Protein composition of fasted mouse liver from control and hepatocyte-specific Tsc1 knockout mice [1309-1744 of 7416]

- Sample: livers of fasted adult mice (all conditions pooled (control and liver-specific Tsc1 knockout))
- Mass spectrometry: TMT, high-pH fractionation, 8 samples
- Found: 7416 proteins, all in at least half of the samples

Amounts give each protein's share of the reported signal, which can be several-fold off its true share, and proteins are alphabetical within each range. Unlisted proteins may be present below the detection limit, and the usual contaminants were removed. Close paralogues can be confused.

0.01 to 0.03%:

| Symbol | Name |
| --- | --- |
| Abca1 | Phospholipid-transporting ATPase ABCA1 |
| Abca8b | ABC-type organic anion transporter ABCA8B |
| Abcb7 | Iron-sulfur clusters transporter ABCB7, mitochondrial |
| Abcf3 | ATP-binding cassette sub-family F member 3 |
| Abhd2 | Monoacylglycerol lipase ABHD2 |
| Abhd6 | Monoacylglycerol lipase ABHD6 |
| Acot13 | Acyl-coenzyme A thioesterase 13 |
| Acot2 | Acyl-coenzyme A thioesterase 2, mitochondrial |
| Acot4 | Peroxisomal succinyl-coenzyme A thioesterase |
| Acox3 | Peroxisomal acyl-coenzyme A oxidase 3 |
| Acp1 | Low molecular weight phosphotyrosine protein phosphatase |
| Acp6 | Lysophosphatidic acid phosphatase type 6 |
| Acsf3 | Malonate--CoA ligase ACSF3, mitochondrial |
| Acsl4 | Long-chain-fatty-acid--CoA ligase 4 |
| Adsl | Adenylosuccinate lyase |
| Adss1 | Adenylosuccinate synthetase isozyme 1 |
| Afg3l1 | Mitochondrial inner membrane m-AAA protease component AFG3L1 |
| Afm | Afamin |
| Agpat2 | 1-acyl-sn-glycerol-3-phosphate acyltransferase beta |
| Aimp1 | Aminoacyl tRNA synthase complex-interacting multifunctional protein 1 |
| Aimp2 | Aminoacyl tRNA synthase complex-interacting multifunctional protein 2 |
| Ak4 | Adenylate kinase 4, mitochondrial |
| Akap9 | A-kinase anchor protein 9 |
| Aldh1a7 | Aldehyde dehydrogenase, cytosolic 1 |
| Anp32a | Acidic leucine-rich nuclear phosphoprotein 32 family member A |
| Anxa1 | Annexin A1 |
| Anxa3 | Annexin A3 |
| Apex1 | DNA repair nuclease/redox regulator APEX1 |
| Apip | Methylthioribulose-1-phosphate dehydratase |
| Arf5 | ADP-ribosylation factor 5 |
| Arfgap2 | ADP-ribosylation factor GTPase-activating protein 2 |
| Arfgef1 | Brefeldin A-inhibited guanine nucleotide-exchange protein 1 |
| Arfip1 | Arfaptin-1 |
| Arpc1b | Actin-related protein 2/3 complex subunit 1B |
| Aspg | 60 kDa lysophospholipase |
| Atg7 | Ubiquitin-like modifier-activating enzyme ATG7 |
| Atp2b1 | Plasma membrane calcium-transporting ATPase 1 |
| Atp5me | ATP synthase F(0) complex subunit e, mitochondrial |
| Atp5mg | ATP synthase F(0) complex subunit g, mitochondrial |
| Atp6v0a1 | V-type proton ATPase 116 kDa subunit a 1 |
| Atp6v0d1 | V-type proton ATPase subunit d 1 |
| Atp6v1c1 | V-type proton ATPase subunit C 1 |
| Atp6v1e1 | V-type proton ATPase subunit E 1 |
| Auh | Methylglutaconyl-CoA hydratase, mitochondrial |
| Baiap2l1 | BAR/IMD domain-containing adapter protein 2-like 1 |
| Baz1b | Tyrosine-protein kinase BAZ1B |
| Bche | Cholinesterase |
| Bckdhb | 2-oxoisovalerate dehydrogenase subunit beta, mitochondrial |
| Bcl2l13 | Bcl-2-like protein 13 |
| Bclaf1 | Bcl-2-associated transcription factor 1 |
| Bin1 | Myc box-dependent-interacting protein 1 |
| Blvra | Biliverdin reductase A |
| Bpnt1 | 3'(2'),5'-bisphosphate nucleotidase 1 |
| Bsg | Basigin |
| C1qbp | Complement component 1 Q subcomponent-binding protein, mitochondrial |
| C2cd2 | C2 domain-containing protein 2 |
| Ca1 | Carbonic anhydrase 1 |
| Cacybp | Calcyclin-binding protein |
| Cbx3 | Chromobox protein homolog 3 |
| Cd2ap | CD2-associated protein |
| Cdc73 | Parafibromin |
| Cdk5rap3 | CDK5 regulatory subunit-associated protein 3 |
| Cenpv | Centromere protein V |
| Ces3b | Carboxylesterase 3B |
| Chil3 | Chitinase-like protein 3 |
| Ckb | Creatine kinase B-type |
| Clta | Clathrin light chain A |
| Clu | Clusterin |
| Cnpy2 | Protein canopy homolog 2 |
| Coasy | Bifunctional coenzyme A synthase |
| Col6a2 | Collagen alpha-2(VI) chain |
| Cope | Coatomer subunit epsilon |
| Copg2 | Coatomer subunit gamma-2 |
| Cops3 | COP9 signalosome complex subunit 3 |
| Cops5 | COP9 signalosome complex subunit 5 |
| Cox5b | Cytochrome c oxidase subunit 5B, mitochondrial |
| Cox6b1 | Cytochrome c oxidase subunit 6B1 |
| Cryl1 | Lambda-crystallin homolog |
| Cryzl2 | Quinone oxidoreductase-like protein 2 |
| Csk | Tyrosine-protein kinase CSK |
| Csrp3 | Cysteine and glycine-rich protein 3 |
| Cstb | Cystatin-B |
| Ctsc | Dipeptidyl peptidase 1 |
| Cul5 | Cullin-5 |
| Cyb5b | Cytochrome b5 type B |
| Cyp2d22 | Cytochrome P450 |
| Cyp4f14 | Leukotriene-B4 omega-hydroxylase 3 |
| Cyp4v2 | Cytochrome P450 4V2 |
| Ddx19a | ATP-dependent RNA helicase DDX19A |
| Dek | Protein DEK |
| Denr | Density-regulated protein |
| Deptor | DEP domain-containing mTOR-interacting protein |
| Dhrs11 | Dehydrogenase/reductase SDR family member 11 |
| Dhx30 | ATP-dependent RNA helicase DHX30 |
| Dhx36 | ATP-dependent DNA/RNA helicase DHX36 |
| Dnajb11 | DnaJ homolog subfamily B member 11 |
| Dnajb4 | DnaJ homolog subfamily B member 4 |
| Dnajc11 | DnaJ homolog subfamily C member 11 |
| Dpp7 | Dipeptidyl peptidase 2 |
| Dync1i2 | Cytoplasmic dynein 1 intermediate chain 2 |
| Dync1li1 | Cytoplasmic dynein 1 light intermediate chain 1 |
| Dysf | Dysferlin |
| Efhd2 | EF-hand domain-containing protein D2 |
| Eif3f | Eukaryotic translation initiation factor 3 subunit F |
| Eif3g | Eukaryotic translation initiation factor 3 subunit G |
| Eif3j1/Eif3j2 | Eukaryotic translation initiation factor 3 subunit J-A |
| Eif3m | Eukaryotic translation initiation factor 3 subunit M |
| Eif4a3 | Eukaryotic initiation factor 4A-III |
| Emilin1 | EMILIN-1 |
| Epb42 | Protein 4.2 |
| Erp44 | Endoplasmic reticulum resident protein 44 |
| Esyt1 | Extended synaptotagmin-1 |
| Esyt2 | Extended synaptotagmin-2 |
| Exoc4 | Exocyst complex component 4 |
| Exoc7 | Exocyst complex component 7 |
| Ezr | Ezrin |
| F5 | Coagulation factor V |
| Fahd1 | Oxaloacetate tautomerase FAHD1, mitochondrial |
| Fam136a | Protein FAM136A |
| Fdps | Farnesyl pyrophosphate synthase |
| Fdxr | NADPH:adrenodoxin oxidoreductase, mitochondrial |
| Fermt3 | Fermitin family homolog 3 |
| Fkbp2 | Peptidyl-prolyl cis-trans isomerase FKBP2 |
| Fkbp3 | Peptidyl-prolyl cis-trans isomerase FKBP3 |
| Fkbp8 | Peptidyl-prolyl cis-trans isomerase FKBP8 |
| Flot1 | Flotillin-1 |
| Flot2 | Flotillin-2 |
| Fmo4 | Dimethylaniline monooxygenase [N-oxide-forming] 4 |
| Fndc3a | Fibronectin type-III domain-containing protein 3A |
| Fxr1 | RNA-binding protein FXR1 |
| Gaa | Lysosomal alpha-glucosidase |
| Gale | UDP-glucose 4-epimerase |
| Gapvd1 | GTPase-activating protein and VPS9 domain-containing protein 1 |
| Gas2 | Growth arrest-specific protein 2 |
| Gbp2 | Guanylate-binding protein 2 |
| Gbp6 | Guanylate-binding protein 6 |
| Gbp7 | Guanylate-binding protein 7 |
| Gcc2 | GRIP and coiled-coil domain-containing protein 2 |
| Gch1 | GTP cyclohydrolase 1 |
| Gck | Hexokinase-4 |
| Gfm2 | Ribosome-releasing factor 2, mitochondrial |
| Gfpt1 | Glutamine--fructose-6-phosphate aminotransferase [isomerizing] 1 |
| Gfus | GDP-L-fucose synthase |
| Ggcx | Vitamin K-dependent gamma-carboxylase |
| Gigyf2 | GRB10-interacting GYF protein 2 |
| Gnai2 | Guanine nucleotide-binding protein G(i) subunit alpha-2 |
| Gnpda1 | Glucosamine-6-phosphate deaminase 1 |
| Gnpnat1 | Glucosamine 6-phosphate N-acetyltransferase |
| Golga5 | Golgin subfamily A member 5 |
| Gpcpd1 | Glycerophosphocholine phosphodiesterase GPCPD1 |
| Gpld1 | Phosphatidylinositol-glycan-specific phospholipase D |
| Gripap1 | GRIP1-associated protein 1 |
| Grpel1 | GrpE protein homolog 1, mitochondrial |
| Gsdmd | Gasdermin-D |
| Gsta1 | Glutathione S-transferase A1 |
| Gsta4 | Glutathione S-transferase A4 |
| Gstm4 | Glutathione S-transferase Mu 4 |
| Gstm5 | Glutathione S-transferase Mu 5 |
| Gstp1 | Glutathione S-transferase P 1 |
| Gusb | Beta-glucuronidase |
| H1-2 | Histone H1.2 |
| Hbs1l | HBS1-like protein |
| Hdac1 | Histone deacetylase 1 |
| Hdhd5 | Haloacid dehalogenase-like hydrolase domain-containing 5 |
| Heatr5b | HEAT repeat-containing protein 5B |
| Herc4 | Probable E3 ubiquitin-protein ligase HERC4 |
| Hexb | Beta-hexosaminidase subunit beta |
| Hgs | Hepatocyte growth factor-regulated tyrosine kinase substrate |
| Hip1r | Huntingtin-interacting protein 1-related protein |
| Hist2h2aa1 | Histone H2A type 2-A |
| Hk1 | Hexokinase-1 |
| Hmgn5 | High mobility group nucleosome-binding domain-containing protein 5 |
| Hnrnpa0 | Heterogeneous nuclear ribonucleoprotein A0 |
| Hnrnph1 | Heterogeneous nuclear ribonucleoprotein H |
| Hp | Haptoglobin |
| Hsd17b8 | (3R)-3-hydroxyacyl-CoA dehydrogenase |
| Hspb1 | Heat shock protein beta-1 |
| Htatip2 | Protein HTATIP2 |
| Htt | Huntingtin |
| Idh3g | Isocitrate dehydrogenase [NAD] subunit gamma 1, mitochondrial |
| Ifi204 | Interferon-activable protein 204 |
| Ifit1 | Antiviral innate immune response effector IFIT1 |
| Igha | Ig alpha chain C region |
| Ighg2c | Ig gamma-2A chain C region secreted form |
| Igtp | Immunity-related GTPase family M protein 3 |
| Ilf2 | Interleukin enhancer-binding factor 2 |
| Ilk | Scaffold protein ILK |
| Ilvbl | 2-hydroxyacyl-CoA lyase 2 |
| Impdh2 | Inosine-5'-monophosphate dehydrogenase 2 |
| Irgm1 | Immunity-related GTPase family M protein 1 |
| Isoc1 | Isochorismatase domain-containing protein 1 |
| Itpa | Inosine triphosphate pyrophosphatase |
| Kank2 | KN motif and ankyrin repeat domain-containing protein 2 |
| Kif1b | Kinesin-like protein KIF1B |
| Kif21a | Kinesin-like protein KIF21A |
| Klc4 | Kinesin light chain 4 |
| Krt7 | Keratin, type II cytoskeletal 7 |
| L2hgdh | L-2-hydroxyglutarate dehydrogenase, mitochondrial |
| L3hypdh | Trans-L-3-hydroxyproline dehydratase |
| Lamb2 | Laminin subunit beta-2 |
| Lasp1 | LIM and SH3 domain protein 1 |
| Lbr | Delta(14)-sterol reductase LBR |
| Lgals3bp | Galectin-3-binding protein |
| Lgals8 | Galectin-8 |
| Lman2 | Vesicular integral-membrane protein VIP36 |
| Lpin1 | Phosphatidate phosphatase LPIN1 |
| Lrrc47 | Leucine-rich repeat-containing protein 47 |
| Ltf | Lactotransferrin |
| Ltn1 | E3 ubiquitin-protein ligase listerin |
| Lypla1 | Acyl-protein thioesterase 1 |
| Manf | Mesencephalic astrocyte-derived neurotrophic factor |
| Metap2 | Methionine aminopeptidase 2 |
| Mfn2 | Mitofusin-2 |
| Mif | Macrophage migration inhibitory factor |
| Mlec | Malectin |
| Mocos | Molybdenum cofactor sulfurase |
| Mospd2 | Motile sperm domain-containing protein 2 |
| Mpi | Mannose-6-phosphate isomerase |
| Mpp1 | 55 kDa erythrocyte membrane protein |
| Mprip | Myosin phosphatase Rho-interacting protein |
| Mrpl37 | Large ribosomal subunit protein mL37 |
| Mrps27 | Small ribosomal subunit protein mS27 |
| Mrps5 | Small ribosomal subunit protein uS5m |
| Mtap | S-methyl-5'-thioadenosine phosphorylase |
| Mydgf | Myeloid-derived growth factor |
| Myg1 | MYG1 exonuclease |
| Myo1e | Unconventional myosin-Ie |
| Naa15 | N-alpha-acetyltransferase 15, NatA auxiliary subunit |
| Naa25 | N-alpha-acetyltransferase 25, NatB auxiliary subunit |
| Naca | Nascent polypeptide-associated complex subunit alpha, muscle-specific form |
| Naglu | Alpha-N-acetylglucosaminidase |
| Nags | N-acetylglutamate synthase, mitochondrial |
| Nans | N-acetylneuraminate-9-phosphate synthase |
| Nap1l1 | Nucleosome assembly protein 1-like 1 |
| Nap1l4 | Nucleosome assembly protein 1-like 4 |
| Napa | Alpha-soluble NSF attachment protein |
| Nat8f2 | N-acetyltransferase family 8 member 2 |
| Naxd | ATP-dependent (S)-NAD(P)H-hydrate dehydratase |
| Nceh1 | Neutral cholesterol ester hydrolase 1 |
| Ncln | BOS complex subunit NCLN |
| Ndufa12 | NADH dehydrogenase [ubiquinone] 1 alpha subcomplex subunit 12 |
| Ndufa6 | NADH dehydrogenase [ubiquinone] 1 alpha subcomplex subunit 6 |
| Ndufaf2 | NADH dehydrogenase [ubiquinone] 1 alpha subcomplex assembly factor 2 |
| Ndufb3 | NADH dehydrogenase [ubiquinone] 1 beta subcomplex subunit 3 |
| Ndufb9 | NADH dehydrogenase [ubiquinone] 1 beta subcomplex subunit 9 |
| Ndufs7 | NADH dehydrogenase [ubiquinone] iron-sulfur protein 7, mitochondrial |
| Ndufv2 | NADH dehydrogenase [ubiquinone] flavoprotein 2, mitochondrial |
| Nherf1 | Na(+)/H(+) exchange regulatory cofactor NHE-RF1 |
| Npepl1 | Probable aminopeptidase NPEPL1 |
| Nsdhl | Sterol-4-alpha-carboxylate 3-dehydrogenase, decarboxylating |
| Nsun2 | RNA cytosine C(5)-methyltransferase NSUN2 |
| Nt5c3a | Cytosolic 5'-nucleotidase 3A |
| Nudcd1 | NudC domain-containing protein 1 |
| Nudt19 | Acyl-coenzyme A diphosphatase NUDT19 |
| Nudt7 | Peroxisomal coenzyme A diphosphatase NUDT7 |
| Nup205 | Nucleoporin 205 |
| Ogt | UDP-N-acetylglucosamine--peptide N-acetylglucosaminyltransferase 110 kDa subunit |
| Osbpl1a | Oxysterol-binding protein-related protein 1 |
| Osbpl8 | Oxysterol-binding protein-related protein 8 |
| Oxr1 | Oxidation resistance protein 1 |
| Oxsm | 3-oxoacyl-[acyl-carrier-protein] synthase, mitochondrial |
| Oxsr1 | Serine/threonine-protein kinase OSR1 |
| Pabpc4 | Polyadenylate-binding protein |
| Pafah1b1 | Platelet-activating factor acetylhydrolase IB subunit beta |
| Pak2 | Serine/threonine-protein kinase PAK 2 |
| Palld | Palladin |
| Pals2 | Protein PALS2 |
| Parp14 | Protein mono-ADP-ribosyltransferase PARP14 |
| Pbld1 | Phenazine biosynthesis-like domain-containing protein 1 |
| Pcbd2 | Pterin-4-alpha-carbinolamine dehydratase 2 |
| Pcyt1a | Choline-phosphate cytidylyltransferase A |
| Pdcd11 | Protein RRP5 homolog |
| Pdhx | Pyruvate dehydrogenase protein X component, mitochondrial |
| Pdk1 | [Pyruvate dehydrogenase (acetyl-transferring)] kinase isozyme 1, mitochondrial |
| Pdk2 | [Pyruvate dehydrogenase (acetyl-transferring)] kinase isozyme 2, mitochondrial |
| Pdk4 | [Pyruvate dehydrogenase (acetyl-transferring)] kinase isozyme 4, mitochondrial |
| Pdlim1 | PDZ and LIM domain protein 1 |
| Pex1 | Peroxisomal ATPase PEX1 |
| Pex19 | Peroxisomal biogenesis factor 19 |
| Pex6 | Peroxisomal ATPase PEX6 |
| Pfkfb1 | 6-phosphofructo-2-kinase/fructose-2,6-bisphosphatase 1 |
| Pgm2 | Phosphopentomutase |
| Pik3ap1 | Phosphoinositide 3-kinase adapter protein 1 |
| Plekha6 | Pleckstrin homology domain-containing family A member 6 |
| Plin5 | Perilipin-5 |
| Pmpcb | Mitochondrial-processing peptidase subunit beta |
| Pnn | Pinin |
| Pnpla8 | Calcium-independent phospholipase A2-gamma |
| Pnpt1 | Polyribonucleotide nucleotidyltransferase 1, mitochondrial |
| Polr2a | DNA-directed RNA polymerase II subunit RPB1 |
| Polr2b | DNA-directed RNA polymerase II subunit RPB2 |
| Pon1 | Serum paraoxonase/arylesterase 1 |
| Ppat | Amidophosphoribosyltransferase |
| Ppcs | Phosphopantothenate--cysteine ligase |
| Ppfibp2 | Liprin-beta-2 |
| Ppp1r12a | Protein phosphatase 1 regulatory subunit 12A |
| Ppp1r7 | Protein phosphatase 1 regulatory subunit 7 |
| Ppp2r5d | Serine/threonine-protein phosphatase 2A 56 kDa regulatory subunit |
| Ppp4r3a | Serine/threonine-protein phosphatase 4 regulatory subunit 3A |
| Prdx3 | Thioredoxin-dependent peroxide reductase, mitochondrial |
| Preb | Guanine nucleotide-exchange factor SEC12 |
| Prkaa2 | 5'-AMP-activated protein kinase catalytic subunit alpha-2 |
| Prmt1 | Protein arginine N-methyltransferase 1 |
| Prpf19 | Pre-mRNA-processing factor 19 |
| Prpf6 | Pre-mRNA-processing factor 6 |
| Prrc1 | Protein PRRC1 |
| Prrc2a | Protein PRRC2A |
| Psip1 | PC4 and SFRS1-interacting protein |
| Psma2 | Proteasome subunit alpha type-2 |
| Psma3 | Proteasome subunit alpha type-3 |
| Psme4 | Proteasome activator complex subunit 4 |
| Ptgr3 | Prostaglandin reductase-3 |
| Ptms | Parathymosin |
| Ptpn6 | Tyrosine-protein phosphatase non-receptor type 6 |
| Puf60 | Poly(U)-binding-splicing factor PUF60 |
| Pura | Transcriptional activator protein Pur-alpha |
| Pycr3 | Pyrroline-5-carboxylate reductase 3 |
| Rab10 | Ras-related protein Rab-10 |
| Rab11b | Ras-related protein Rab-11B |
| Rabep1 | Rab GTPase-binding effector protein 1 |
| Rabggta | Geranylgeranyl transferase type-2 subunit alpha |
| Rabggtb | Geranylgeranyl transferase type-2 subunit beta |
| Ran | GTP-binding nuclear protein Ran |
| Rbbp9 | Serine hydrolase RBBP9 |
| Rbm25 | RNA-binding protein 25 |
| Rbm47 | RNA-binding protein 47 |
| Rdh16f2 | Cis-retinol/3alpha hydroxysterol short-chain dehydrogenase-like protein |
| Renbp | N-acylglucosamine 2-epimerase |
| Rock2 | Rho-associated protein kinase 2 |
| Rpl21 | Large ribosomal subunit protein eL21 |
| Rpl26 | Large ribosomal subunit protein uL24 |
| Rpl27 | Large ribosomal subunit protein eL27 |
| Rpl29 | Large ribosomal subunit protein eL29 |
| Rpl30 | Large ribosomal subunit protein eL30 |
| Rpl32 | Large ribosomal subunit protein eL32 |
| Rpl34 | Large ribosomal subunit protein eL34 |
| Rpl7 | Large ribosomal subunit protein uL30 |
| Rpl7a | Large ribosomal subunit protein eL8 |
| Rps15 | Small ribosomal subunit protein uS19 |
| Rps15a | Small ribosomal subunit protein uS8 |
| Rps17 | Small ribosomal subunit protein eS17 |
| Rps20 | Small ribosomal subunit protein uS10 |
| Rps23 | Small ribosomal subunit protein uS12 |
| Rufy1 | RUN and FYVE domain-containing protein 1 |
| Ruvbl1 | RuvB-like 1 |
| Sae1 | SUMO-activating enzyme subunit 1 |
| Sart1 | U4/U6.U5 tri-snRNP-associated protein 1 |
| Scrn3 | Secernin-3 |
| Sec22b | Vesicle-trafficking protein SEC22b |
| Sec23b | Protein transport protein Sec23B |
| Sec62 | Translocation protein SEC62 |
| Sephs2 | Selenide, water dikinase 2 |
| Serpina3n | Serine protease inhibitor A3N |
| Serping1 | Plasma protease C1 inhibitor |
| Set | Protein SET |
| Setd3 | Actin-histidine N-methyltransferase |
| Skp1 | S-phase kinase-associated protein 1 |
| Slc22a26 | Solute carrier family 22 (organic cation transporter), member 26 |
| Slc25a1 | Tricarboxylate transport protein, mitochondrial |
| Slc25a25 | Mitochondrial adenyl nucleotide antiporter SLC25A25 |
| Slc25a42 | Mitochondrial coenzyme A transporter SLC25A42 |
| Slc26a1 | Sulfate anion transporter 1 |
| Sltm | SAFB-like transcription modulator |
| Snrpd2 | Small nuclear ribonucleoprotein Sm D2 |
| Snx1 | Sorting nexin-1 |
| Snx6 | Sorting nexin-6 |
| Snx9 | Sorting nexin-9 |
| Sorbs3 | Vinexin |
| Spcs2 | Signal peptidase complex subunit 2 |
| Spryd4 | SPRY domain-containing protein 4 |
| Srrm1 | Serine/arginine repetitive matrix protein 1 |
| Srsf3 | Serine/arginine-rich splicing factor 3 |
| Ssrp1 | FACT complex subunit SSRP1 |
| Stag2 | Cohesin subunit SA-2 |
| Stard10 | START domain-containing protein 10 |
| Stard5 | StAR-related lipid transfer protein 5 |
| Stat2 | Signal transducer and activator of transcription 2 |
| Stbd1 | Starch-binding domain-containing protein 1 |
| Steap4 | Metalloreductase STEAP4 |
| Stim1 | Stromal interaction molecule 1 |
| Stoml2 | Stomatin-like protein 2, mitochondrial |
| Stt3a | Dolichyl-diphosphooligosaccharide--protein glycosyltransferase subunit STT3A |
| Supt16h | FACT complex subunit SPT16 |
| Taf15 | TAF15 RNA polymerase II, TATA box binding protein (TBP)-associated factor |
| Taok3 | Serine/threonine-protein kinase TAO3 |
| Tap1 | Antigen peptide transporter 1 |
| Tat | Tyrosine aminotransferase |
| Tbc1d15 | TBC1 domain family member 15 |
| Tbcb | Tubulin-folding cofactor B |
| Tbl2 | Transducin beta-like protein 2 |
| Tcea1 | Transcription elongation factor A protein 1 |
| Tdo2 | Tryptophan 2,3-dioxygenase |
| Tfg | TFG protein |
| Tfr2 | Transferrin receptor protein 2 |
| Thop1 | Thimet oligopeptidase |
| Tm9sf3 | Transmembrane 9 superfamily member 3 |
| Tmed2 | Transmembrane emp24 domain-containing protein 2 |
| Tmed9 | Transmembrane emp24 domain-containing protein 9 |
| Tmt1a | Methyltransferase like 7A1 |
| Tnc | Tenascin |
| Tpm4 | Tropomyosin alpha-4 chain |
| Tpmt | Thiopurine S-methyltransferase |
| Trappc11 | Trafficking protein particle complex subunit 11 |
| Trim25 | E3 ubiquitin/ISG15 ligase TRIM25 |
| Trip12 | E3 ubiquitin-protein ligase TRIP12 |
| Tsn | Translin |
| Ttc39c | Tetratricopeptide repeat protein 39C |
| Ttr | Transthyretin |
| Tut7 | Terminal uridylyltransferase 7 |
| U2af2 | Splicing factor U2AF 65 kDa subunit |
| Uba6 | Ubiquitin-like modifier-activating enzyme 6 |
| Ubap2l | Ubiquitin-associated protein 2-like |
| Ube2v2 | Ubiquitin-conjugating enzyme E2 variant 2 |
| Ube3a | Ubiquitin-protein ligase E3A |
| Ube4a | Ubiquitin conjugation factor E4 A |
| Ube4b | Ubiquitin conjugation factor E4 B |
| Ubr2 | E3 ubiquitin-protein ligase UBR2 |
| Uchl5 | Ubiquitin carboxyl-terminal hydrolase isozyme L5 |
| Ugt1a2 | UDP-glucuronosyltransferase 1-2 |
| Ugt1a9 | UDP-glucuronosyltransferase 1A9 |
| Ugt3a1 | UDP-glucuronosyltransferase 3A1 |
| Urod | Uroporphyrinogen decarboxylase |
| Usp15 | Ubiquitin carboxyl-terminal hydrolase 15 |
| Usp19 | Ubiquitin carboxyl-terminal hydrolase 19 |
| Vdac3 | Non-selective voltage-gated ion channel VDAC3 |
| Vps13a | Intermembrane lipid transfer protein VPS13A |
| Vps13d | Vacuolar protein sorting 13D |
| Washc4 | WASH complex subunit 4 |
| Wdr11 | WD repeat-containing protein 11 |
| Xrcc5 | X-ray repair cross-complementing protein 5 |
| Xrn2 | 5'-3' exoribonuclease 2 |
| Ykt6 | Synaptobrevin homolog YKT6 |
| Yme1l1 | ATP-dependent zinc metalloprotease YME1L1 |
| Zc3h15 | Zinc finger CCCH domain-containing protein 15 |
| Znfx1 | NFX1-type zinc finger-containing protein 1 |
| Zzef1 | Zinc finger ZZ-type and EF-hand domain-containing protein 1 |